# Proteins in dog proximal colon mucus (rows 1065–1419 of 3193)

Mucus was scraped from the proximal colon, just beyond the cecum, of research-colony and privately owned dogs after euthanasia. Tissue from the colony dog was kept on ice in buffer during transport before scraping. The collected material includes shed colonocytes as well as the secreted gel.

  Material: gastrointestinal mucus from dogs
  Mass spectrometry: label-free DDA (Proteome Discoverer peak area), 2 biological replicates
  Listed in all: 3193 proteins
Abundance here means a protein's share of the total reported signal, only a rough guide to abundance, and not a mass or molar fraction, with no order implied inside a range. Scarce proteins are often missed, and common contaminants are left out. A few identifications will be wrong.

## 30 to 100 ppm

| Gene | Name |
| --- | --- |
| A0A5F4BUQ1 | DHFR domain-containing protein |
| A0A5F4C231 | Peroxiredoxin |
| A0A5F4CAR6 | RRM domain-containing protein |
| A0A5F4CDJ7 | Uncharacterized protein |
| A0A5F4CMW1 | V-SNARE coiled-coil homology domain-containing protein |
| A0A5F4CVK3 | PNP_UDP_1 domain-containing protein |
| A0A5F4CXX4 | Mitochondrial import inner membrane translocase subunit TIM23 |
| A0A5F4D5S2 | Uncharacterized protein |
| A0A5F4D8J3 | PDZ domain-containing protein |
| A0A5F4D9A1 | Uncharacterized protein |
| A0A5F4DA72 | Uncharacterized protein |
| A0A5F4DDG9 | Protein RER1 |
| ABHD12 | Abhydrolase domain containing 12 |
| ABI1 | Abl interactor 1 |
| ACADS | Acyl-CoA dehydrogenase short chain |
| ACADSB | Acyl-CoA dehydrogenase short/branched chain |
| ACAT2 | Acetyl-CoA acetyltransferase 2 |
| ACE | Angiotensin-converting enzyme |
| ACO1 | Aconitase 1 |
| ACOT11 | Acyl-CoA thioesterase 11 |
| ACOT9 | Acyl-CoA thioesterase 9 |
| ACSL5 | Acyl-CoA synthetase long chain family member 5 |
| ACSS1 | Acetyl-coenzyme A synthetase |
| ACSS2 | Acyl-CoA synthetase short chain family member 2 |
| ADA | Adenosine deaminase |
| ADD1 | Adducin 1 |
| ADD3 | Adducin 3 |
| ADK | Adenosine kinase |
| ADSS2 | Adenylosuccinate synthetase |
| AFG3L2 | AFG3 like matrix AAA peptidase subunit 2 |
| AGK | Acylglycerol kinase |
| AK1 | Adenylate kinase isoenzyme 1 |
| AKR1E2 | Aldo-keto reductase family 1 member E2 |
| ALDH1L1 | Aldehyde dehydrogenase 1 family member L1 |
| ANP32A | Acidic leucine-rich nuclear phosphoprotein 32 family member A |
| AP2M1 | AP-2 complex subunit mu |
| AP3B1 | AP-3 complex subunit beta |
| APEH | Acylaminoacyl-peptide hydrolase |
| ARL1 | ADP ribosylation factor like GTPase 1 |
| ASPH | Aspartate beta-hydroxylase |
| ATG3 | Autophagy-related protein 3 |
| ATP6V1A | ATPase H+ transporting V1 subunit A |
| ATP6V1E1 | Uncharacterized protein |
| B3GNT6 | Hexosyltransferase |
| B4GALT1 | Beta-1,4-galactosyltransferase 1 |
| BAK1 | BCL2 antagonist/killer 1 |
| BCKDHA | 2-oxoisovalerate dehydrogenase subunit alpha |
| BRK1 | BRICK1 subunit of SCAR/WAVE actin nucleating complex |
| C21H11orf54 | Chromosome 21 C11orf54 homolog |
| CA13 | Carbonic anhydrase |
| CACYBP | Calcyclin binding protein |
| CAPG | Capping actin protein, gelsolin like |
| CASP6 | Caspase 6 |
| CASP7 | Caspase 7 |
| CCAR2 | Cell cycle and apoptosis regulator 2 |
| CD2AP | CD2 associated protein |
| CD82 | Tetraspanin |
| CES5A | Carboxylic ester hydrolase |
| CKAP4 | Cytoskeleton associated protein 4 |
| CLEC3B | C-type lectin domain family 3 member B |
| CLIC5 | Chloride intracellular channel protein |
| CLINT1 | Clathrin interactor 1 |
| CLK1 | Peptidyl-prolyl cis-trans isomerase |
| CNDP1 | Carnosine dipeptidase 1 |
| COG3 | Component of oligomeric golgi complex 3 |
| CORO1A | Coronin |
| CP | Ceruloplasmin |
| CRAT | Carnitine O-acetyltransferase |
| CRYL1 | Crystallin lambda 1 |
| CSDE1 | Cold shock domain containing E1 |
| CSE1L | Chromosome segregation 1 like |
| CSNK1A1 | Casein kinase 1 alpha 1 |
| CTRL | Chymotrypsin like |
| CTSB | Cathepsin B |
| CTSS | Cathepsin S |
| CTTN | Cortactin |
| CUTA | CutA divalent cation tolerance homolog |
| CUZD1 | CUB and zona pellucida like domains 1 |
| CYFIP2 | Cytoplasmic FMR1 interacting protein 2 |
| CYP2J2 | Cytochrome P450 family 2 subfamily J member 2 |
| CYRIB | Family with sequence similarity 49 member B |
| CZIB | CXXC motif containing zinc binding protein |
| DAP3 | Death associated protein 3 |
| DCTN1 | Dynactin subunit 1 |
| DECR1 | 2,4-dienoyl-CoA reductase 1 |
| DGKA | Diacylglycerol kinase |
| DHRS11 | Dehydrogenase/reductase 11 |
| DIABLO | Diablo IAP-binding mitochondrial protein |
| DLA | MHC class II DR alpha chain |
| DLD | Dihydrolipoyl dehydrogenase |
| DNAJB11 | DnaJ homolog subfamily B member 11 |
| DNAJC3 | DnaJ heat shock protein family (Hsp40) member C3 |
| DPYSL2 | Dihydropyrimidinase like 2 |
| DRG1 | Developmentally regulated GTP binding protein 1 |
| DYNC1LI2 | Dynein light intermediate chain |
| E2RN27 | Uncharacterized protein |
| ECH1 | Enoyl-CoA hydratase 1 |
| EFCAB8 | EF-hand calcium binding domain 8 |
| EHD1 | EH domain containing 1 |
| EHD3 | EH domain containing 3 |
| EHD4 | EH domain containing 4 |
| EIF1B | Eukaryotic translation initiation factor 1B |
| EIF2S1 | Eukaryotic translation initiation factor 2 subunit alpha |
| EIF2S2 | Eukaryotic translation initiation factor 2 subunit beta |
| EIF3C | Eukaryotic translation initiation factor 3 subunit C |
| EIF3L | Eukaryotic translation initiation factor 3 subunit L |
| ELAVL1 | ELAV-like protein |
| ELOB | Elongin B |
| ELOC | Elongin C |
| EML4 | EMAP like 4 |
| EPHX1 | Epoxide hydrolase |
| EPN1 | Epsin 1 |
| ERAP1 | Aminopeptidase |
| F1PSZ1 | Uncharacterized protein |
| F2 | Prothrombin |
| F3 | Coagulation factor III, tissue factor |
| FAHD1 | Fumarylacetoacetate hydrolase domain containing 1 |
| FAM120A | Family with sequence similarity 120A |
| FAM234A | Family with sequence similarity 234 member A |
| FARP1 | FERM, ARH/RhoGEF and pleckstrin domain protein 1 |
| FBP2 | Fructose-bisphosphatase 2 |
| FKBP2 | Peptidylprolyl isomerase |
| FKBP4 | Peptidylprolyl isomerase |
| FKBP5 | Peptidylprolyl isomerase |
| FLII | FLII actin remodeling protein |
| FN1 | Fibronectin |
| FUBP1 | Uncharacterized protein |
| FUNDC2 | FUN14 domain containing 2 |
| FUS | FUS RNA binding protein |
| FUT5 | Glyco_tran_10_N domain-containing protein |
| G6PD | Glucose-6-phosphate 1-dehydrogenase |
| GALNT6 | Polypeptide N-acetylgalactosaminyltransferase |
| GARS1 | Glycyl-tRNA synthetase |
| GGCT | Uncharacterized protein |
| GIPC2 | GIPC PDZ domain containing family member 2 |
| GMPPA | GDP-mannose pyrophosphorylase A |
| GNA14 | G protein subunit alpha 14 |
| GNE | Glucosamine (UDP-N-acetyl)-2-epimerase/N-acetylmannosamine kinase |
| GPD1 | Glycerol-3-phosphate dehydrogenase |
| GPS1 | G protein pathway suppressor 1 |
| GSR | Glutathione-disulfide reductase |
| GSS | Glutathione synthetase |
| HARS1 | Histidyl-tRNA synthetase |
| HDAC1 | Histone deacetylase 1 |
| HEXB | Hexosaminidase subunit beta |
| HNRNPDL | Heterogeneous nuclear ribonucleoprotein D like |
| HNRNPM | Heterogeneous nuclear ribonucleoprotein M |
| HSD17B10 | Hydroxysteroid 17-beta dehydrogenase 10 |
| HTATIP2 | HIV-1 Tat interactive protein 2 |
| IDH3G | Isocitrate dehydrogenase |
| ILF3 | Interleukin enhancer binding factor 3 |
| ISG15 | ISG15 ubiquitin like modifier |
| ITPA | Inosine triphosphate pyrophosphatase |
| ITPR3 | Inositol 1,4,5-trisphosphate receptor type 3 |
| J9NTI9 | 40S ribosomal protein S27 |
| J9NTK7 | V-type proton ATPase subunit G |
| J9NZA6 | Uncharacterized protein |
| J9P2T7 | Uncharacterized protein |
| J9PAU6 | Uncharacterized protein |
| KHDRBS1 | KH RNA binding domain containing, signal transduction associated 1 |
| KIF1C | Kinesin family member 1C |
| KIF5C | Kinesin family member 5C |
| KRAS | KRAS proto-oncogene, GTPase |
| LGALS3 | Galectin |
| LIMA1 | LIM domain and actin binding 1 |
| LIPA | Lipase |
| LMO7 | LIM domain 7 |
| LOC100855730 | Uncharacterized protein |
| LOC100856570 | Trifunctional purine biosynthetic protein adenosine-3 |
| LOC477699 | Uncharacterized protein |
| LOC479649 | Peptidase S1 domain-containing protein |
| LOC609365 | Uncharacterized protein |
| LONP1 | Lon protease homolog, mitochondrial |
| LPCAT2 | Lysophosphatidylcholine acyltransferase 2 |
| LPGAT1 | Lysophosphatidylglycerol acyltransferase 1 |
| LPP | LIM domain containing preferred translocation partner in lipoma |
| LRRC19 | Leucine rich repeat containing 19 |
| LSM6 | LSM6 homolog, U6 small nuclear RNA and mRNA degradation associated |
| LSS | Terpene cyclase/mutase family member |
| LTF | Uncharacterized protein |
| LXN | Latexin |
| MACROD1 | Mono-ADP ribosylhydrolase 1 |
| MAGOHB | Uncharacterized protein |
| MAGT1 | Magnesium transporter 1 |
| MAP2K1 | Mitogen-activated protein kinase kinase 1 |
| MAP2K2 | Dual-specificity mitogen-activated protein kinase kinase 2 |
| MAP2K4 | Mitogen-activated protein kinase kinase 4 |
| MARK3 | Microtubule affinity regulating kinase 3 |
| MAST3 | Microtubule associated serine/threonine kinase 3 |
| MAST4 | Microtubule associated serine/threonine kinase family member 4 |
| MATR3 | Uncharacterized protein |
| MCCC2 | Methylcrotonoyl-CoA carboxylase 2 |
| MCU | Calcium uniporter protein |
| MDN1 | Midasin |
| METTL7B | Methyltransferase like 7B |
| MGAM2 | Maltase-glucoamylase 2 (putative) |
| MICAL1 | Microtubule associated monooxygenase, calponin and LIM domain containing 1 |
| MICU2 | Mitochondrial calcium uptake 2 |
| MLYCD | Malonyl-CoA decarboxylase |
| MMUT | Methylmalonyl-CoA mutase |
| MPI | Mannose-6-phosphate isomerase |
| MRPL9 | RIBOSOMAL_L9 domain-containing protein |
| MTCH2 | Mitochondrial carrier 2 |
| MTX1 | Metaxin 1 |
| MYLK | Myosin light chain kinase |
| MYLK4 | Protein kinase domain-containing protein |
| MYO18A | Myosin XVIIIA |
| MYO5B | Myosin VB |
| NADSYN1 | Glutamine-dependent NAD(+) synthetase |
| NAGA | Alpha-galactosidase |
| NAPA | NSF attachment protein alpha |
| NAXE | NAD(P)H-hydrate epimerase |
| NDRG2 | NDRG family member 2 |
| NDUFA12 | NADH dehydrogenase [ubiquinone] 1 alpha subcomplex subunit 12 |
| NDUFA4 | Uncharacterized protein |
| NDUFA6 | NADH:ubiquinone oxidoreductase subunit A6 |
| NDUFB8 | NADH:ubiquinone oxidoreductase subunit B8 |
| NDUFS6 | NADH:ubiquinone oxidoreductase subunit S6 |
| NFKB1 | Nuclear factor NF-kappa-B p105 subunit |
| NOP56 | NOP56 ribonucleoprotein |
| NOP58 | NOP58 ribonucleoprotein |
| NPTN | Neuroplastin |
| NSF | Vesicle-fusing ATPase |
| NUDC | Nuclear distribution C, dynein complex regulator |
| NUDT4 | Nudix hydrolase 4 |
| NUMA1 | Nuclear mitotic apparatus protein 1 |
| OLA1 | Obg-like ATPase 1 |
| OTC | Ornithine carbamoyltransferase |
| PABPC1L | Polyadenylate-binding protein |
| PACSIN2 | Protein kinase C and casein kinase substrate in neurons 2 |
| PADI1 | Peptidyl arginine deiminase 1 |
| PCBD2 | Pterin-4 alpha-carbinolamine dehydratase 2 |
| PCCB | Propionyl-CoA carboxylase subunit beta |
| PCNA | Proliferating cell nuclear antigen |
| PDK3 | Protein-serine/threonine kinase |
| PDLIM5 | PDZ and LIM domain 5 |
| PDXK | Pyridoxal kinase |
| PHLPP2 | AP-1 complex subunit gamma |
| PICALM | Phosphatidylinositol binding clathrin assembly protein |
| PIGS | Phosphatidylinositol glycan anchor biosynthesis class S |
| PITHD1 | PITH domain containing 1 |
| PITPNB | Phosphatidylinositol transfer protein beta |
| PKP2 | Plakophilin 2 |
| PLCB3 | 1-phosphatidylinositol 4,5-bisphosphate phosphodiesterase |
| PLCD1 | Phosphoinositide phospholipase C |
| PLG | Plasminogen |
| PLIN3 | Perilipin |
| POLB | DNA polymerase |
| PON3 | Paraoxonase 3 |
| PPIL1 | Peptidyl-prolyl cis-trans isomerase |
| PPP1R7 | Protein phosphatase 1 regulatory subunit 7 |
| PPP2R5C | Serine/threonine-protein phosphatase 2A 56 kDa regulatory subunit |
| PPT1 | Palmitoyl-protein thioesterase 1 |
| PRICKLE2 | Prickle planar cell polarity protein 2 |
| PRKACA | cAMP-dependent protein kinase catalytic subunit alpha |
| PRKAG1 | Protein kinase AMP-activated non-catalytic subunit gamma 1 |
| PRKAR1A | Protein kinase cAMP-dependent type I regulatory subunit alpha |
| PRKAR2B | Protein kinase cAMP-dependent type II regulatory subunit beta |
| PRMT1 | Protein arginine methyltransferase 1 |
| PRPF19 | Pre-mRNA processing factor 19 |
| PRXL2A | Peroxiredoxin like 2A |
| PSMC1 | Proteasome 26S subunit, ATPase 1 |
| PSMC5 | Proteasome 26S subunit, ATPase 5 |
| PSMC6 | AAA domain-containing protein |
| PSMD1 | 26S proteasome non-ATPase regulatory subunit 1 |
| PSMD12 | Proteasome 26S subunit, non-ATPase 12 |
| PSMD14 | Proteasome 26S subunit, non-ATPase 14 |
| PSMD4 | Proteasome 26S subunit, non-ATPase 4 |
| PSMD7 | Proteasome 26S subunit, non-ATPase 7 |
| QSOX1 | Sulfhydryl oxidase |
| RAB18 | RAB18, member RAS oncogene family |
| RAB23 | RAB23, member RAS oncogene family |
| RAB27B | RAB27B, member RAS oncogene family |
| RAD23B | UV excision repair protein RAD23 |
| RALA | RAS like proto-oncogene A |
| RBM8A | RNA-binding protein 8A |
| RHOG | Ras homolog family member G |
| RPL23 | 60S ribosomal protein L23 |
| RPL5 | Ribosomal protein L5 |
| RPS17 | 40S ribosomal protein S17 |
| RTCB | RNA-splicing ligase RtcB homolog |
| RUVBL1 | RuvB-like helicase |
| S100A11 | Protein S100 |
| S100A16 | Protein S100 |
| S100A8 | S100 calcium binding protein A8 |
| SCAMP2 | Secretory carrier-associated membrane protein |
| SCFD1 | Sec1 family domain containing 1 |
| SCGB1A1 | Secretoglobin family 1A member 1 |
| SDC4 | Syndecan 4 |
| SDF4 | Stromal cell derived factor 4 |
| SELENOF | Sep15_SelM domain-containing protein |
| SEPTIN11 | Septin 11 |
| SEPTIN6 | Septin 6 |
| SEPTIN8 | Septin 8 |
| SEPTIN9 | Septin 9 |
| SERPINF2 | Serpin family F member 2 |
| SF3B1 | Splicing factor 3b subunit 1 |
| SF3B3 | Splicing factor 3b subunit 3 |
| SGPL1 | Sphingosine-1-phosphate lyase 1 |
| SGTA | Small glutamine-rich tetratricopeptide repeat-containing protein alpha |
| SH3BGRL2 | SH3 domain binding glutamate rich protein like 2 |
| SLC13A2 | Solute carrier family 13 member 2 |
| SLC25A1 | Solute carrier family 25 member 1 |
| SLC25A11 | Solute carrier family 25 member 11 |
| SLC25A12 | Solute carrier family 25 member 12 |
| SLC35C1 | Solute carrier family 35 member C1 |
| SLC3A2 | Aamy domain-containing protein |
| SLC51A | Solute carrier family 51 alpha subunit |
| SLC7A3 | PX domain-containing protein |
| SLIRP | SRA stem-loop interacting RNA binding protein |
| SLK | STE20 like kinase |
| SMIM24 | Small integral membrane protein 24 |
| SNX1 | Sorting nexin 1 |
| SNX3 | Sorting nexin 3 |
| SNX9 | Sorting nexin |
| SPINT1 | Serine peptidase inhibitor, Kunitz type 1 |
| SPTLC2 | Serine palmitoyltransferase long chain base subunit 2 |
| SSH3 | Slingshot protein phosphatase 3 |
| ST6GAL1 | ST6 beta-galactoside alpha-2,6-sialyltransferase 1 |
| STOML2 | Stomatin like 2 |
| STX12 | Syntaxin 12 |
| SUGT1 | SGT1 homolog, MIS12 kinetochore complex assembly cochaperone |
| SULT1C2 | Sulfotransferase |
| SUN1 | Sad1 and UNC84 domain containing 1 |
| TAF15 | TATA-box binding protein associated factor 15 |
| TARS1 | Threonyl-tRNA synthetase |
| THOP1 | Thimet oligopeptidase 1 |
| TIMM50 | Mitochondrial import inner membrane translocase subunit TIM50 |
| TJP2 | Tight junction protein ZO-2 |
| TLN1 | Talin 1 |
| TM9SF4 | Transmembrane 9 superfamily member |
| TMED4 | Transmembrane p24 trafficking protein 4 |
| TMED5 | Transmembrane p24 trafficking protein 5 |
| TMEM132B | Acetoacetyl-CoA synthetase |
| TMEM236 | Transmembrane protein 236 |
| TNPO1 | Transportin 1 |
| TNPO3 | Transportin 3 |
| TOMM22 | Uncharacterized protein |
| TOMM70 | Translocase of outer mitochondrial membrane 70 |
| TOP1 | DNA topoisomerase I |
| TRIP12 | Thyroid hormone receptor interactor 12 |
| TRPV4 | GLTP domain-containing protein |
| TSPAN15 | Tetraspanin |
| TXNL1 | Thioredoxin like 1 |
| UBE2L3 | Ubiquitin conjugating enzyme E2 L3 |
| UBE2L6 | Ubiquitin conjugating enzyme E2 L6 |
| UBE2V1 | Ubiquitin conjugating enzyme E2 V1 |
| UBE2V2 | Ubiquitin conjugating enzyme E2 V2 |
| UBXN4 | UBX domain protein 4 |
| UCHL3 | Ubiquitin carboxyl-terminal hydrolase |
| UPF1 | UPF1 RNA helicase and ATPase |
| VPS28 | Vacuolar protein sorting-associated protein 28 homolog |
| VPS4B | Vacuolar protein sorting 4 homolog B |
| WASF2 | Wiskott-Aldrich syndrome protein family member |
| WDR61 | WD repeat domain 61 |